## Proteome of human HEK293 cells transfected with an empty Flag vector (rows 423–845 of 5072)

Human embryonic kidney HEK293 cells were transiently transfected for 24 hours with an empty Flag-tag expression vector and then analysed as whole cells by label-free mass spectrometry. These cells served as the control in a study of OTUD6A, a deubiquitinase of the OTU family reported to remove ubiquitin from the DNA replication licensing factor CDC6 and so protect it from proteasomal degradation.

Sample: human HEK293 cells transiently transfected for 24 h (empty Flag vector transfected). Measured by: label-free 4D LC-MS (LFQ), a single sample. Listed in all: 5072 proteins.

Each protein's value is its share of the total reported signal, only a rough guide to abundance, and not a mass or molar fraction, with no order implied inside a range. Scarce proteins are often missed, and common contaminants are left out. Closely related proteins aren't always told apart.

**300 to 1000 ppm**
ACLY (ATP-citrate synthase) [P53396]
ACOT7 (Cytosolic acyl coenzyme A thioester hydrolase) [O00154]
ACOT9 (Acyl-coenzyme A thioesterase 9, mitochondrial) [Q9Y305]
ACP1 (Low molecular weight phosphotyrosine protein phosphatase) [P24666]
ACTN1 (Alpha-actinin-1) [P12814]
ACTR1A (Alpha-centractin) [P61163]
ACTR2 (Actin-related protein 2) [P61160]
ADH5 (Alcohol dehydrogenase class-3) [P11766]
ANP32E (Acidic leucine-rich nuclear phosphoprotein 32 family member E) [Q9BTT0]
ANXA6 (Annexin A6) [P08133]
AP3M2 (AP-3 complex subunit mu-2) [P53677]
APEX1 (DNA repair nuclease/redox regulator APEX1) [P27695]
API5 (Apoptosis inhibitor 5) [Q9BZZ5]
ARPC2 (Actin-related protein 2/3 complex subunit 2) [O15144]
ATIC (Bifunctional purine biosynthesis protein ATIC) [P31939]
ATL3 (Atlastin-3) [Q6DD88]
ATP1B3 (Sodium/potassium-transporting ATPase subunit beta-3) [P54709]
ATP2A2 (Sarcoplasmic/endoplasmic reticulum calcium ATPase 2) [P16615]
ATP5F1C (ATP synthase F(1) complex subunit gamma, mitochondrial) [P36542]
ATP5F1D (ATP synthase F(1) complex subunit delta, mitochondrial) [P30049]
ATP5MG (ATP synthase F(0) complex subunit g, mitochondrial) [O75964]
BCAP31 (B-cell receptor-associated protein 31) [P51572]
BCLAF1 (Bcl-2-associated transcription factor 1) [Q9NYF8]
BOLA2 (BolA-like protein 2) [Q9H3K6]
BUB3 (Mitotic checkpoint protein BUB3) [O43684]
BZW2 (eIF5-mimic protein 1) [Q9Y6E2]
CAND1 (Cullin-associated NEDD8-dissociated protein 1) [Q86VP6]
CAPZA1 (F-actin-capping protein subunit alpha-1) [P52907]
CAPZB (F-actin-capping protein subunit beta) [P47756]
CBR1 (Carbonyl reductase [NADPH] 1) [P16152]
CD59 (CD59 glycoprotein) [P13987]
CD81 (CD81 antigen) [P60033]
CDC37 (Hsp90 co-chaperone Cdc37) [Q16543]
CDC42 (Cell division control protein 42 homolog) [P60953]
CDK1 (Cyclin-dependent kinase 1) [P06493]
CHCHD2/CHCHD2P9 (Coiled-coil-helix-coiled-coil-helix domain-containing protein 2) [Q9Y6H1]
CKAP4 (Cytoskeleton-associated protein 4) [Q07065]
CLTA (Clathrin light chain A) [P09496]
COPB1 (Coatomer subunit beta) [P53618]
COPG1 (Coatomer subunit gamma-1) [Q9Y678]
COX7A2 (Cytochrome c oxidase subunit 7A2, mitochondrial) [P14406]
CPSF6 (Cleavage and polyadenylation specificity factor subunit 6) [Q16630]
CSNK2B (Casein kinase II subunit beta) [P67870]
CSRP1 (Cysteine and glycine-rich protein 1) [P21291]
CTPS1 (CTP synthase 1) [P17812]
CTSD (Cathepsin D) [P07339]
CUTA (Protein CutA) [O60888]
CYB5B (Cytochrome b5 type B) [O43169]
DAD1 (Dolichyl-diphosphooligosaccharide--protein glycosyltransferase subunit DAD1) [P61803]
DARS1 (Aspartate--tRNA ligase, cytoplasmic) [P14868]
DAZAP1 (DAZ-associated protein 1) [Q96EP5]
DBI (Acyl-CoA-binding protein) [P07108]
DBNL (Drebrin-like protein) [Q9UJU6]
DDB1 (DNA damage-binding protein 1) [Q16531]
DDOST (Dolichyl-diphosphooligosaccharide--protein glycosyltransferase 48 kDa subunit) [P39656]
DDT/DDTL (D-dopachrome decarboxylase) [P30046]
DDX21 (Nucleolar RNA helicase 2) [Q9NR30]
DHX15 (ATP-dependent RNA helicase DHX15) [O43143]
DLD (Dihydrolipoyl dehydrogenase, mitochondrial) [P09622]
ECI1 (Enoyl-CoA delta isomerase 1, mitochondrial) [P42126]
EDC4 (Enhancer of mRNA-decapping protein 4) [Q6P2E9]
EDF1 (Endothelial differentiation-related factor 1) [O60869]
EFTUD2 (116 kDa U5 small nuclear ribonucleoprotein component) [Q15029]
EIF2S1 (Eukaryotic translation initiation factor 2 subunit 1) [P05198]
EIF3A (Eukaryotic translation initiation factor 3 subunit A) [Q14152]
EIF3C/EIF3CL (Eukaryotic translation initiation factor 3 subunit C) [Q99613]
EIF3D (Eukaryotic translation initiation factor 3 subunit D) [O15371]
EIF3F (Eukaryotic translation initiation factor 3 subunit F) [O00303]
EIF3G (Eukaryotic translation initiation factor 3 subunit G) [O75821]
EIF3K (Eukaryotic translation initiation factor 3 subunit K) [Q9UBQ5]
EIF3L (Eukaryotic translation initiation factor 3 subunit L) [Q9Y262]
EIF4B (Eukaryotic translation initiation factor 4B) [P23588]
EIF4G1 (Eukaryotic translation initiation factor 4 gamma 1) [Q04637]
ELOB (Elongin-B) [Q15370]
EML4 (Echinoderm microtubule-associated protein-like 4) [Q9HC35]
ERP29 (Endoplasmic reticulum resident protein 29) [P30040]
ESD (S-formylglutathione hydrolase) [P10768]
ETF1 (Eukaryotic peptide chain release factor subunit 1) [P62495]
ETFA (Electron transfer flavoprotein subunit alpha, mitochondrial) [P13804]
ETFB (Electron transfer flavoprotein subunit beta) [P38117]
EZR (Ezrin) [P15311]
FBL (rRNA 2'-O-methyltransferase fibrillarin) [P22087]
FDX2 (Ferredoxin-2, mitochondrial) [Q6P4F2]
FEN1 (Flap endonuclease 1) [P39748]
FKBP3 (Peptidyl-prolyl cis-trans isomerase FKBP3) [Q00688]
FTH1 (Ferritin heavy chain) [P02794]
FUBP1 (Far upstream element-binding protein 1) [Q96AE4]
GARS1 (Glycine--tRNA ligase) [P41250]
GLRX3 (Glutaredoxin-3) [O76003]
GMPS (GMP synthase [glutamine-hydrolyzing]) [P49915]
GNAI2 (Guanine nucleotide-binding protein G(i) subunit alpha-2) [P04899]
GSPT1 (Eukaryotic peptide chain release factor GTP-binding subunit ERF3A) [P15170]
GSPT2 (Eukaryotic peptide chain release factor GTP-binding subunit ERF3B) [Q8IYD1]
GSR (Glutathione reductase, mitochondrial) [P00390]
HDAC1 (Histone deacetylase 1) [Q13547]
HDLBP (Vigilin) [Q00341]
HM13 (Signal peptide peptidase) [Q8TCT9]
HNRNPH3 (Heterogeneous nuclear ribonucleoprotein H3) [P31942]
HSD17B12 (Very-long-chain 3-oxoacyl-CoA reductase) [Q53GQ0]
HSD17B4 (Peroxisomal multifunctional enzyme type 2) [P51659]
HSPH1 (Heat shock protein 105 kDa) [Q92598]
HYOU1 (Hypoxia up-regulated protein 1) [Q9Y4L1]
IMMT (MICOS complex subunit MIC60) [Q16891]
IMPDH2 (Inosine-5'-monophosphate dehydrogenase 2) [P12268]
INTS3 (Integrator complex subunit 3) [Q68E01]
IPO5 (Importin-5) [O00410]
IPO7 (Importin-7) [O95373]
KIF14 (Kinesin-like protein KIF14) [Q15058]
LGALS1 (Galectin-1) [P09382]
LRPPRC (Leucine-rich PPR motif-containing protein, mitochondrial) [P42704]
LUC7L2 (Putative RNA-binding protein Luc7-like 2) [Q9Y383]
MAGOH/MAGOHB (Protein mago nashi homolog) [P61326]
MAPK3 (Mitogen-activated protein kinase 3) [P27361]
MAT2A (S-adenosylmethionine synthase isoform type-2) [P31153]
MCM2 (DNA replication licensing factor MCM2) [P49736]
MCM3 (DNA replication licensing factor MCM3) [P25205]
MCM4 (DNA replication licensing factor MCM4) [P33991]
MCM5 (DNA replication licensing factor MCM5) [P33992]
MCM7 (DNA replication licensing factor MCM7) [P33993]
MCTS1 (Malignant T-cell-amplified sequence 1) [Q9ULC4]
METAP2 (Methionine aminopeptidase 2) [P50579]
MTHFD1 (C-1-tetrahydrofolate synthase, cytoplasmic) [P11586]
MTPN (Myotrophin) [P58546]
MYH14 (Myosin-14) [Q7Z406]
MYL12A/MYL12B (Myosin regulatory light chain 12A) [P19105]
NASP (Nuclear autoantigenic sperm protein) [P49321]
NDRG1 (Protein NDRG1) [Q92597]
NDUFA4 (Cytochrome c oxidase subunit NDUFA4) [O00483]
NNT (NAD(P) transhydrogenase, mitochondrial) [Q13423]
NUP210 (Nuclear pore membrane glycoprotein 210) [Q8TEM1]
NUTF2 (Nuclear transport factor 2) [P61970]
OAT (Ornithine aminotransferase, mitochondrial) [P04181]
OTUB1 (Ubiquitin thioesterase OTUB1) [Q96FW1]
PABPC4 (Polyadenylate-binding protein 4) [Q13310]
PABPN1 (Polyadenylate-binding protein 2) [Q86U42]
PAPOLG (Poly(A) polymerase gamma) [Q9BWT3]
PCDHGA10/PCDHGB4/PCDHGB5/… (Protocadherin gamma-A10) [Q9Y5H3]
PDCD6 (Programmed cell death protein 6) [O75340]
PDHA1 (Pyruvate dehydrogenase E1 component subunit alpha, somatic form, mitochondrial) [P08559]
PDHB (Pyruvate dehydrogenase E1 component subunit beta, mitochondrial) [P11177]
PDLIM1 (PDZ and LIM domain protein 1) [O00151]
PFDN5 (Prefoldin subunit 5) [Q99471]
PHPT1 (14 kDa phosphohistidine phosphatase) [Q9NRX4]
PITRM1 (Presequence protease, mitochondrial) [Q5JRX3]
PNP (Purine nucleoside phosphorylase) [P00491]
PPIF (Peptidyl-prolyl cis-trans isomerase F, mitochondrial) [P30405]
PPM1G (Protein phosphatase 1G) [O15355]
PPP2CB (Serine/threonine-protein phosphatase 2A catalytic subunit beta isoform) [P62714]
PRDX5 (Peroxiredoxin-5, mitochondrial) [P30044]
PRKDC (DNA-dependent protein kinase catalytic subunit) [P78527]
PRPS1 (Ribose-phosphate pyrophosphokinase 1) [P60891]
PSMA1 (Proteasome subunit alpha type-1) [P25786]
PSMA2 (Proteasome subunit alpha type-2) [P25787]
PSMA6 (Proteasome subunit alpha type-6) [P60900]
PSMB1 (Proteasome subunit beta type-1) [P20618]
PSMB2 (Proteasome subunit beta type-2) [P49721]
PSMB3 (Proteasome subunit beta type-3) [P49720]
PSMB4 (Proteasome subunit beta type-4) [P28070]
PSMB5 (Proteasome subunit beta type-5) [P28074]
PSMC1 (26S proteasome regulatory subunit 4) [P62191]
PSMC3 (26S proteasome regulatory subunit 6A) [P17980]
PSMC4 (26S proteasome regulatory subunit 6B) [P43686]
PSMD12 (26S proteasome non-ATPase regulatory subunit 12) [O00232]
PSMD13 (26S proteasome non-ATPase regulatory subunit 13) [Q9UNM6]
PSMD14 (26S proteasome non-ATPase regulatory subunit 14) [O00487]
PSMD2 (26S proteasome non-ATPase regulatory subunit 2) [Q13200]
PSMD3 (26S proteasome non-ATPase regulatory subunit 3) [O43242]
PSMD4 (26S proteasome non-ATPase regulatory subunit 4) [P55036]
PSMD7 (26S proteasome non-ATPase regulatory subunit 7) [P51665]
PSMD8 (26S proteasome non-ATPase regulatory subunit 8) [P48556]
PTMA (Prothymosin alpha) [P06454]
RAB14 (Ras-related protein Rab-14) [P61106]
RAB18 (Ras-related protein Rab-18) [Q9NP72]
RAB21 (Ras-related protein Rab-21) [Q9UL25]
RAC1 (Ras-related C3 botulinum toxin substrate 1) [P63000]
RALY (RNA-binding protein Raly) [Q9UKM9]
RAP1A (Ras-related protein Rap-1A) [P62834]
RARS1 (Arginine--tRNA ligase, cytoplasmic) [P54136]
RBM14 (RNA-binding protein 14) [Q96PK6]
RBM34 (RNA-binding protein 34) [P42696]
RBM8A (RNA-binding protein 8A) [Q9Y5S9]
RBX1 (E3 ubiquitin-protein ligase RBX1) [P62877]
RCC1 (Regulator of chromosome condensation) [P18754]
RNF126 (E3 ubiquitin-protein ligase RNF126) [Q9BV68]
RNH1 (Ribonuclease inhibitor) [P13489]
ROMO1 (Reactive oxygen species modulator 1) [P60602]
RPL26 (Large ribosomal subunit protein uL24) [P61254]
RPL34 (Large ribosomal subunit protein eL34) [P49207]
RPL35A (Large ribosomal subunit protein eL33) [P18077]
RPS28 (Small ribosomal subunit protein eS28) [P62857]
RPS29 (Small ribosomal subunit protein uS14) [P62273]
RRM1 (Ribonucleoside-diphosphate reductase large subunit) [P23921]
RSL1D1 (Ribosomal L1 domain-containing protein 1) [O76021]
SAFB2 (Scaffold attachment factor B2) [Q14151]
SAR1A (Small COPII coat GTPase SAR1A) [Q9NR31]
SEC13 (Protein SEC13 homolog) [P55735]
SEC22B (Vesicle-trafficking protein SEC22b) [O75396]
SENP3 (Sentrin-specific protease 3) [Q9H4L4]
SEPTIN11 (Septin-11) [Q9NVA2]
SF3A1 (Splicing factor 3A subunit 1) [Q15459]
SF3A3 (Splicing factor 3A subunit 3) [Q12874]
SF3B1 (Splicing factor 3B subunit 1) [O75533]
SF3B2 (Splicing factor 3B subunit 2) [Q13435]
SF3B3 (Splicing factor 3B subunit 3) [Q15393]
SFXN1 (Sideroflexin-1) [Q9H9B4]
SKIC3 (Superkiller complex protein 3) [Q6PGP7]
SKP1 (S-phase kinase-associated protein 1) [P63208]
SLC16A1 (Monocarboxylate transporter 1) [P53985]
SLC25A11 (Mitochondrial 2-oxoglutarate/malate carrier protein) [Q02978]
SLC2A3/SLC2A14 (Solute carrier family 2, facilitated glucose transporter member 3) [P11169]
SLC7A5 (Large neutral amino acids transporter small subunit 1) [Q01650]
SMARCB1 (SWI/SNF-related matrix-associated actin-dependent regulator of chromatin subfamily B member 1) [Q12824]
SMC1A (Structural maintenance of chromosomes protein 1A) [Q14683]
SNRPA (U1 small nuclear ribonucleoprotein A) [P09012]
SNRPA1 (U2 small nuclear ribonucleoprotein A') [P09661]
SNRPC (U1 small nuclear ribonucleoprotein C) [P09234]
SNU13 (NHP2-like protein 1) [P55769]
SORD (Sorbitol dehydrogenase) [Q00796]
SPTAN1 (Spectrin alpha chain, non-erythrocytic 1) [Q13813]
SQSTM1 (Sequestosome-1) [Q13501]
SRSF9 (Serine/arginine-rich splicing factor 9) [Q13242]
SUMO1 (Small ubiquitin-related modifier 1) [P63165]
SUPT6H (Transcription elongation factor SPT6) [Q7KZ85]
TARS1 (Threonine--tRNA ligase 1, cytoplasmic) [P26639]
THRAP3 (Thyroid hormone receptor-associated protein 3) [Q9Y2W1]
TIMM50 (Mitochondrial import inner membrane translocase subunit TIM50) [Q3ZCQ8]
TMED10 (Transmembrane emp24 domain-containing protein 10) [P49755]
TMPO (Lamina-associated polypeptide 2, isoform alpha) [P42166]
TNPO1 (Transportin-1) [Q92973]
TOMM22 (Mitochondrial import receptor subunit TOM22 homolog) [Q9NS69]
TPD52L2 (Tumor protein D54) [O43399]
TPR (Nucleoprotein TPR) [P12270]
TSN (Translin) [Q15631]
TUFT1 (Tuftelin) [Q9NNX1]
TXNDC5 (Thioredoxin domain-containing protein 5) [Q8NBS9]
TXNRD1 (Thioredoxin reductase 1, cytoplasmic) [Q16881]
UBA2 (SUMO-activating enzyme subunit 2) [Q9UBT2]
UBE2N/UBE2NL (Ubiquitin-conjugating enzyme E2 N) [P61088]
UBE2V1 (Ubiquitin-conjugating enzyme E2 variant 1) [Q13404]
UBE2V2 (Ubiquitin-conjugating enzyme E2 variant 2) [Q15819]
UQCR10 (Cytochrome b-c1 complex subunit 9) [Q9UDW1]
UQCRC1 (Cytochrome b-c1 complex subunit 1, mitochondrial) [P31930]
UQCRC2 (Cytochrome b-c1 complex subunit 2, mitochondrial) [P22695]
USP5 (Ubiquitin carboxyl-terminal hydrolase 5) [P45974]
VAPA (Vesicle-associated membrane protein-associated protein A) [Q9P0L0]
VAPB (Vesicle-associated membrane protein-associated protein B/C) [O95292]
VBP1 (Prefoldin subunit 3) [P61758]
VCL (Vinculin) [P18206]
VDAC3 (Non-selective voltage-gated ion channel VDAC3) [Q9Y277]
VTA1 (Vacuolar protein sorting-associated protein VTA1 homolog) [Q9NP79]
XPO1 (Exportin-1) [O14980]
YARS1 (Tyrosine--tRNA ligase, cytoplasmic) [P54577]
YWHAG (14-3-3 protein gamma) [P61981]
ZMPSTE24 (CAAX prenyl protease 1 homolog) [O75844]

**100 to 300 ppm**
AARS1 (Alanine--tRNA ligase, cytoplasmic) [P49588]
ABCE1 (ATP-binding cassette sub-family E member 1) [P61221]
ABRACL (Costars family protein ABRACL) [Q9P1F3]
ACTR3 (Actin-related protein 3) [P61158]
ADAR (Double-stranded RNA-specific adenosine deaminase) [P55265]
AHCYL1 (S-adenosylhomocysteine hydrolase-like protein 1) [O43865]
AHSA1 (Activator of 90 kDa heat shock protein ATPase homolog 1) [O95433]
AIFM1 (Apoptosis-inducing factor 1, mitochondrial) [O95831]
AIMP2 (Aminoacyl tRNA synthase complex-interacting multifunctional protein 2) [Q13155]
ALDH7A1 (Alpha-aminoadipic semialdehyde dehydrogenase) [P49419]
AP1B1 (AP-1 complex subunit beta-1) [Q10567]
ATP5MK (ATP synthase F(0) complex subunit k, mitochondrial) [Q96IX5]
ATP5PB (ATP synthase peripheral stalk subunit b, mitochondrial) [P24539]
ATP5PD (ATP synthase peripheral stalk subunit d, mitochondrial) [O75947]
ATP6V1G1 (V-type proton ATPase subunit G 1) [O75348]
CA2 (Carbonic anhydrase 2) [P00918]
CAD (Multifunctional protein CAD) [P27708]
CALU (Calumenin) [O43852]
CAPN2 (Calpain-2 catalytic subunit) [P17655]
CBX1 (Chromobox protein homolog 1) [P83916]
CCNT1 (Cyclin-T1) [O60563]
CD44 (CD44 antigen) [P16070]
CDKN2A (Cyclin-dependent kinase inhibitor 2A) [P42771]
CDV3 (Protein CDV3 homolog) [Q9UKY7]
CNN3 (Calponin-3) [Q15417]
CNPY2 (Protein canopy homolog 2) [Q9Y2B0]
COPE (Coatomer subunit epsilon) [O14579]
COPZ1 (Coatomer subunit zeta-1) [P61923]
CORO1B (Coronin-1B) [Q9BR76]
COX5B (Cytochrome c oxidase subunit 5B, mitochondrial) [P10606]
CPNE3 (Copine-3) [O75131]
CSNK2A2 (Casein kinase II subunit alpha') [P19784]
CYCS (Cytochrome c) [P99999]
DDX11/DDX11L8 (ATP-dependent DNA helicase DDX11) [Q96FC9]
DDX18 (ATP-dependent RNA helicase DDX18) [Q9NVP1]
DDX46 (Probable ATP-dependent RNA helicase DDX46) [Q7L014]
DDX6 (Probable ATP-dependent RNA helicase DDX6) [P26196]
DEK (Protein DEK) [P35659]
DENR (Density-regulated protein) [O43583]
DHFR (Dihydrofolate reductase) [P00374]
DRG1 (Developmentally-regulated GTP-binding protein 1) [Q9Y295]
DYNC1H1 (Cytoplasmic dynein 1 heavy chain 1) [Q14204]
DYNLRB1 (Dynein light chain roadblock-type 1) [Q9NP97]
EBNA1BP2 (Probable rRNA-processing protein EBP2) [Q99848]
EBP (3-beta-hydroxysteroid-Delta(8),Delta(7)-isomerase) [Q15125]
EIF2S2 (Eukaryotic translation initiation factor 2 subunit 2) [P20042]
EIF3E (Eukaryotic translation initiation factor 3 subunit E) [P60228]
EIF3H (Eukaryotic translation initiation factor 3 subunit H) [O15372]
EIF3J (Eukaryotic translation initiation factor 3 subunit J) [O75822]
EPRS1 (Bifunctional glutamate/proline--tRNA ligase) [P07814]
FABP5 (Fatty acid-binding protein 5) [Q01469]
FARSA (Phenylalanine--tRNA ligase alpha subunit) [Q9Y285]
FDPS (Farnesyl pyrophosphate synthase) [P14324]
FH (Fumarate hydratase, mitochondrial) [P07954]
FKBP10 (Peptidyl-prolyl cis-trans isomerase FKBP10) [Q96AY3]
FUBP3 (Far upstream element-binding protein 3) [Q96I24]
GDI1 (Rab GDP dissociation inhibitor alpha) [P31150]
GFPT1 (Glutamine--fructose-6-phosphate aminotransferase [isomerizing] 1) [Q06210]
GLUD1/GLUD2 (Glutamate dehydrogenase 1, mitochondrial) [P00367]
GNPDA1 (Glucosamine-6-phosphate deaminase 1) [P46926]
GRPEL1 (GrpE protein homolog 1, mitochondrial) [Q9HAV7]
GSDME (Gasdermin-E) [O60443]
GTF2F1 (General transcription factor IIF subunit 1) [P35269]
H3C1/H3C15/H3-4/… (Histone H3.1) [P68431]
HADH (Hydroxyacyl-coenzyme A dehydrogenase, mitochondrial) [Q16836]
HMGB3 (High mobility group protein B3) [O15347]
HNRNPH2 (Heterogeneous nuclear ribonucleoprotein H2) [P55795]
HNRNPUL2 (Heterogeneous nuclear ribonucleoprotein U-like protein 2) [Q1KMD3]
HSPA4L (Heat shock 70 kDa protein 4L) [O95757]
HYPK (Huntingtin-interacting protein K) [Q9NX55]
IARS1 (Isoleucine--tRNA ligase, cytoplasmic) [P41252]
IDH3A (Isocitrate dehydrogenase [NAD] subunit alpha, mitochondrial) [P50213]
IDH3B (Isocitrate dehydrogenase [NAD] subunit beta, mitochondrial) [O43837]
IFT25 (Intraflagellar transport protein 25 homolog) [Q9Y547]
IQGAP1 (Ras GTPase-activating-like protein IQGAP1) [P46940]
JAGN1 (Protein jagunal homolog 1) [Q8N5M9]
JPT1 (Jupiter microtubule associated homolog 1) [Q9UK76]
KEAP1 (Kelch-like ECH-associated protein 1) [Q14145]
KIF5B (Kinesin-1 heavy chain) [P33176]
KPNA3 (Importin subunit alpha-4) [O00505]
LARS1 (Leucine--tRNA ligase, cytoplasmic) [Q9P2J5]
LASP1 (LIM and SH3 domain protein 1) [Q14847]
LSM3 (U6 snRNA-associated Sm-like protein LSm3) [P62310]
LTA4H (Leukotriene A-4 hydrolase) [P09960]
MACROH2A2 (Core histone macro-H2A.2) [Q9P0M6]
MAPK1 (Mitogen-activated protein kinase 1) [P28482]
MARS1 (Methionine--tRNA ligase, cytoplasmic) [P56192]
MRI1 (Methylthioribose-1-phosphate isomerase) [Q9BV20]
MT-ATP6 (ATP synthase F(0) complex subunit a) [P00846]
MTCH2 (Mitochondrial carrier homolog 2) [Q9Y6C9]
MYG1 (MYG1 exonuclease) [Q9HB07]
NAXE (NAD(P)H-hydrate epimerase) [Q8NCW5]
NDUFAB1 (Acyl carrier protein, mitochondrial) [O14561]
NISCH (Nischarin) [Q9Y2I1]
NOLC1 (Nucleolar and coiled-body phosphoprotein 1) [Q14978]
NPEPPS (Puromycin-sensitive aminopeptidase) [P55786]
PAFAH1B2 (Platelet-activating factor acetylhydrolase IB subunit alpha2) [P68402]
PDAP1 (28 kDa heat- and acid-stable phosphoprotein) [Q13442]
PEA15 (Astrocytic phosphoprotein PEA-15) [Q15121]
PFDN2 (Prefoldin subunit 2) [Q9UHV9]
PFDN4 (Prefoldin subunit 4) [Q9NQP4]
PFN2 (Profilin-2) [P35080]
PGAM5 (Serine/threonine-protein phosphatase PGAM5, mitochondrial) [Q96HS1]
PIN4 (Peptidyl-prolyl cis-trans isomerase NIMA-interacting 4) [Q9Y237]
PPP1R14B (Protein phosphatase 1 regulatory subunit 14B) [Q96C90]
PRPF8 (Pre-mRNA-processing-splicing factor 8) [Q6P2Q9]
PSMA4 (Proteasome subunit alpha type-4) [P25789]
PSMB6 (Proteasome subunit beta type-6) [P28072]
PSMC2 (26S proteasome regulatory subunit 7) [P35998]
PSME1 (Proteasome activator complex subunit 1) [Q06323]
PYCR2 (Pyrroline-5-carboxylate reductase 2) [Q96C36]
RAE1 (mRNA export factor RAE1) [P78406]
RALGAPA1 (Ral GTPase-activating protein subunit alpha-1) [Q6GYQ0]
RANBP2 (E3 SUMO-protein ligase RanBP2) [P49792]
RANGAP1 (Ran GTPase-activating protein 1) [P46060]
RAP1B/RAP1BL (Ras-related protein Rap-1b) [P61224]
RASAL2/DAB2IP (Ras GTPase-activating protein nGAP) [Q9UJF2]
RBM39 (RNA-binding protein 39) [Q14498]
RCC2 (Protein RCC2) [Q9P258]
RNPS1 (RNA-binding protein with serine-rich domain 1) [Q15287]
RPS6KA1 (Ribosomal protein S6 kinase alpha-1) [Q15418]
RTCB (RNA-splicing ligase RtcB homolog) [Q9Y3I0]
RTTN (Rotatin) [Q86VV8]
S100A13 (Protein S100-A13) [Q99584]
SAFB (Scaffold attachment factor B1) [Q15424]
SARNP (SAP domain-containing ribonucleoprotein) [P82979]
SDHA (Succinate dehydrogenase [ubiquinone] flavoprotein subunit, mitochondrial) [P31040]
SEC61A1 (Protein transport protein Sec61 subunit alpha isoform 1) [P61619]
SEC61B (Protein transport protein Sec61 subunit beta) [P60468]
SEPTIN2 (Septin-2) [Q15019]
SEPTIN7 (Septin-7) [Q16181]
SF1 (Splicing factor 1) [Q15637]
SGTA (Small glutamine-rich tetratricopeptide repeat-containing protein alpha) [O43765]
SLC1A5 (Neutral amino acid transporter B(0)) [Q15758]
SND1 (Staphylococcal nuclease domain-containing protein 1) [Q7KZF4]
SNRNP200 (U5 small nuclear ribonucleoprotein 200 kDa helicase) [O75643]
SP100 (Nuclear autoantigen Sp-100) [P23497]
SPTBN1 (Spectrin beta chain, non-erythrocytic 1) [Q01082]
SRP14 (Signal recognition particle 14 kDa protein) [P37108]
SRSF10 (Serine/arginine-rich splicing factor 10) [O75494]
SRSF6 (Serine/arginine-rich splicing factor 6) [Q13247]
SSBP1 (Single-stranded DNA-binding protein, mitochondrial) [Q04837]
SSR4 (Translocon-associated protein subunit delta) [P51571]
SSRP1 (FACT complex subunit SSRP1) [Q08945]
STOML2 (Stomatin-like protein 2, mitochondrial) [Q9UJZ1]
SUPT16H (FACT complex subunit SPT16) [Q9Y5B9]
TARDBP (TAR DNA-binding protein 43) [Q13148]
TBCB (Tubulin-folding cofactor B) [Q99426]
TM9SF2 (Transmembrane 9 superfamily member 2) [Q99805]
TMED2 (Transmembrane emp24 domain-containing protein 2) [Q15363]
TMEM33 (Transmembrane protein 33) [P57088]
TMX1 (Thioredoxin-related transmembrane protein 1) [Q9H3N1]
TOP1 (DNA topoisomerase 1) [P11387]
TOP2A (DNA topoisomerase 2-alpha) [P11388]
TP53 (Cellular tumor antigen p53) [P04637]
TPD52 (Tumor protein D52) [P55327]
TRA2B (Transformer-2 protein homolog beta) [P62995]
TXNDC17 (Thioredoxin domain-containing protein 17) [Q9BRA2]
UBAP2L (Ubiquitin-associated protein 2-like) [Q14157]
UBE2K (Ubiquitin-conjugating enzyme E2 K) [P61086]
UBE2M (NEDD8-conjugating enzyme Ubc12) [P61081]
UPF1 (Regulator of nonsense transcripts 1) [Q92900]
UQCRFS1/UQCRFS1P1 (Cytochrome b-c1 complex subunit Rieske, mitochondrial) [P47985]
UQCRH (Cytochrome b-c1 complex subunit 6, mitochondrial) [P07919]
VAMP3 (Vesicle-associated membrane protein 3) [Q15836]
WDR1 (WD repeat-containing protein 1) [O75083]
YWHAH (14-3-3 protein eta) [Q04917]
ZC3H14 (Zinc finger CCCH domain-containing protein 14) [Q6PJT7]
ZNRD2 (Protein ZNRD2) [O60232]